## DTX13, Protein DETOXIFICATION 13 in Arabidopsis thaliana

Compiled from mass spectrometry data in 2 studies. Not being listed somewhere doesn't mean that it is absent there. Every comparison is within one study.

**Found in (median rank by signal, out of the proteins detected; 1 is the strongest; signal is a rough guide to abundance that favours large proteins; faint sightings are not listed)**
seed — rank 2600 of 7800 (1 study)

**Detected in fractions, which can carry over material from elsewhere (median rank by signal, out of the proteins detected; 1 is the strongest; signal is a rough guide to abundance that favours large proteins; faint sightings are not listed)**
seed, polysomes — rank 1000 of 5300 (1 study)

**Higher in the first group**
imbibed (48 h) vs after-ripened seeds, monosomal fraction — seeds of Arabidopsis thaliana accession Cvi-0 — 2.8-fold (n=3)
Cvi-0 vs Col-0, imbibed seeds, polysomal fraction — seeds of Arabidopsis thaliana accession Cvi-0 vs seeds of Arabidopsis thaliana accession Col-0 — 2.4-fold (n=3)

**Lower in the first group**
imbibed (48 h) vs freshly harvested seeds, polysomal fraction — seeds of Arabidopsis thaliana accession Col-0 — 4.7-fold (n=3)